Plasma metabolites of A375 xenograft-bearing mice on a long-chain triglyceride ketogenic diet versus a control diet

Immunocompromised mice with A375 human melanoma xenografts were switched either to a ketogenic diet or to a control diet once their tumours reached about 100 mm3. The ketogenic diet was based on long-chain triglycerides, with a fat to carbohydrate-plus-protein ratio of 8:1, and was fed ad libitum. Plasma metabolites were measured with a targeted mass spectrometry kit.

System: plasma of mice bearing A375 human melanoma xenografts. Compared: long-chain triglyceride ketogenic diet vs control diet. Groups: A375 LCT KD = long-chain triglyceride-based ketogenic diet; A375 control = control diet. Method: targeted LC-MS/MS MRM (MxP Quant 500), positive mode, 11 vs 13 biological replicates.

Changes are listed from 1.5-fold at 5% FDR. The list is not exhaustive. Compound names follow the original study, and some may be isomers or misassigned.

Of 75 compounds tested, 12 were higher and 10 lower in “A375 LCT KD” than in “A375 control”.

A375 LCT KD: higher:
name	fold_change	consistent_replicates
3-Aminobutyric acid	40-fold	11/11
Taurocholic acid	3.8-fold	10/11
Tauromuricholic acid	3.7-fold	10/11
Taurochenodeoxycholic acid	2.7-fold	9/11
1-Methylhistidine	2.5-fold	11/11
3-Methylhistidine	2-fold	11/11
Tetradecanedioic acid	1.9-fold	10/11
Succinic acid	1.9-fold	10/11
Betaine	1.7-fold	11/11
EPA	1.6-fold	11/11
Arachidonic acid	1.6-fold	11/11
Proline betaine	1.5-fold	11/11

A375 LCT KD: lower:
name	fold_change	consistent_replicates
Trigonelline	3.1-fold	11/11
FA 20:2	2.4-fold	11/11
Valine	2-fold	11/11
2-Aminoadipic acid	1.9-fold	11/11
Cystine	1.9-fold	10/11
Homoarginine	1.7-fold	11/11
Kynurenine	1.7-fold	10/11
Tryptophan	1.6-fold	11/11
Leucine	1.6-fold	11/11
Isoleucine	1.5-fold	11/11

On the ketogenic diet, taurine-conjugated bile acids such as taurocholic and tauromuricholic acid increase, and the branched-chain amino acids, tryptophan and kynurenine fall. The lower trigonelline probably reflects less plant material in the ketogenic chow. 3-Aminobutyric acid was barely or not detected in control plasma, so its very large fold change is imprecise.